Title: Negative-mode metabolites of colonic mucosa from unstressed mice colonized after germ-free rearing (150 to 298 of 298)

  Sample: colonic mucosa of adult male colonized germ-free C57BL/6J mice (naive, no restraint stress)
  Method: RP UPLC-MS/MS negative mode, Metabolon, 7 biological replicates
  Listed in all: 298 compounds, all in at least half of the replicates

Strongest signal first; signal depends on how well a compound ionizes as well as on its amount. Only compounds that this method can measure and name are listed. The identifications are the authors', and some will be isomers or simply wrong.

  Adenosine 3',5'-diphosphate
  LPA 18:2 (tentative)
  FA 6:0
  S-Adenosylhomocysteine
  Phosphopantetheine
  Suberic acid
  FMN
  UDP
  2'-UMP (tentative)
  Phenol glucuronide
  12-HHTrE
  ADP
  Taurocyamine
  3-Hydroxyoctanoic acid
  2-Oxindole-3-acetic acid
  Thymine
  NAD+
  Prostaglandin E2
  3-Hydroxydecanoic acid
  Hyocholic acid
  9,10-DiHOME
  1-Carboxyethylvaline
  Dihydroferulic acid; detected in 6 of 7
  6-beta-Hydroxylithocholic acid
  Equol
  Phenylacetylglycine
  3'-GMP; detected in 6 of 7
  FA 7:0
  2-Hydroxysebacic acid
  Taurochenodeoxycholic acid
  Xanthosine
  6-Oxolithocholic acid
  Ethyl glucuronide
  4-Methyl-2-oxopentanoic acid; detected in 6 of 7
  Thymidine
  N-Stearoyltaurine
  Cytidine 2',3'-cyclic phosphate
  S-Methylglutathione
  GpU
  Enterolactone sulfate
  N-Formylmethionine
  S-(1,2-Dicarboxyethyl)glutathione
  Indoleacetic acid
  1-Carboxyethylleucine
  Taurohyodeoxycholic acid; detected in 4 of 7
  Hexadecanedioic acid
  5,6-Dihydrouridine
  Isoleucylglycine
  4-Hydroxyphenylacetic acid
  N-Acetylleucine
  2'-GMP (tentative)
  N-Arachidonoyltaurine; detected in 6 of 7
  Valeric acid; detected in 6 of 7
  Uridine 2',3'-cyclic phosphate
  Daidzein
  Equol sulfate
  Prostaglandin F2alpha
  N-Acetylpyrraline
  Enterodiol
  4-Acetamidobenzoic acid
  N-Acetylphenylalanine
  GpC; detected in 6 of 7
  3-Methyl-2-oxopentanoic acid; detected in 5 of 7
  8-Hydroxyoctanoic acid; detected in 6 of 7
  UpU
  2'-Deoxyuridine
  1-Carboxyethylphenylalanine
  25-Hydroxycholesterol sulfate
  Tyrosylglycine
  Isovalerylglycine
  Tauroursodeoxycholic acid; detected in 6 of 7
  Ethyl alpha-glucopyranoside
  Valylglycine
  N-Palmitoylglycine
  FA 16:1;DC (tentative)
  Pyridoxal 5'-phosphate
  p-Cresol glucuronide (tentative)
  Chenodeoxycholic acid sulfate
  2,6-Dihydroxybenzoic acid
  FA 12:1;DC (tentative); detected in 6 of 7
  N-Acetylvaline
  Phenylacetic acid
  Genistein
  Hexanoylglycine
  2-Methylcitric acid or Homocitric acid
  Cinnamoylglycine
  2'-Deoxyinosine
  Gentisic acid
  Dephospho-CoA
  Carnosine
  Isovaleric acid; detected in 4 of 7
  6-Keto-prostaglandin F1alpha
  Indolepropionic acid
  Biopterin
  Butyrylglycine
  2-Hydroxy-3-methylvaleric acid; detected in 5 of 7
  p-Cresol sulfate; detected in 6 of 7
  Kynurenic acid
  CoA
  Ethyl beta-glucopyranoside
  4-Hydroxynonenal-glutathione; detected in 6 of 7
  4-Hydroxyphenylpyruvic acid
  GppC (tentative); detected in 6 of 7
  C-Glycosyltryptophan
  CpU (tentative)
  6-Oxopiperidine-2-carboxylic acid; detected in 6 of 7
  5,6-Dihydrouracil; detected in 5 of 7
  5-Methyltetrahydrofolic acid
  3-(4-Hydroxyphenyl)propionic acid; detected in 5 of 7
  N-Acetyltyrosine; detected in 6 of 7
  1-Carboxyethylisoleucine
  12-Dehydrocholic acid; detected in 4 of 7
  3-Dehydrocholic acid; detected in 6 of 7
  beta-Citrylglutamic acid
  dAMP; detected in 6 of 7
  Ferulic acid; detected in 5 of 7
  UpC (tentative); detected in 6 of 7
  5-Methyluridine
  Soyasaponin III; detected in 5 of 7
  N-Acetyltryptophan; detected in 5 of 7
  Phosphoenolpyruvic acid; detected in 6 of 7
  3-Hydroxysebacic acid
  GDP-fucose; detected in 6 of 7
  Dehydrolithocholic acid; detected in 5 of 7
  Ferulic acid 4-sulfate; detected in 6 of 7
  N-Formylphenylalanine
  Glycocholic acid; detected in 4 of 7
  N-Acetylisoleucine; detected in 4 of 7
  Guanosine 2',3'-cyclic phosphate; detected in 5 of 7
  1-Kestose; detected in 6 of 7
  FA 10:1; detected in 4 of 7
  1-Carboxyethyltyrosine; detected in 6 of 7
  4-Methylcatechol sulfate; detected in 5 of 7
  Catechol glucuronide; detected in 5 of 7
  O-Sulfotyrosine; detected in 6 of 7
  Threonylphenylalanine; detected in 6 of 7
  Pterin
  Equol glucuronide; detected in 4 of 7
  Dihydroferulic acid sulfate; detected in 4 of 7
  Isobutyrylglycine; detected in 4 of 7
  N6-Carbamoylthreonyladenosine
  Naringenin; detected in 4 of 7
  I-Urobilinogen; detected in 6 of 7
  3-(4-Hydroxyphenyl)lactic acid; detected in 4 of 7
  Indoleacetylglycine; detected in 4 of 7
  4-Hydroxyphenylacetic acid sulfate; detected in 4 of 7
  TMP; detected in 4 of 7
  3-Hydroxypyridine sulfate; detected in 4 of 7
  2'-O-Methyluridine; detected in 4 of 7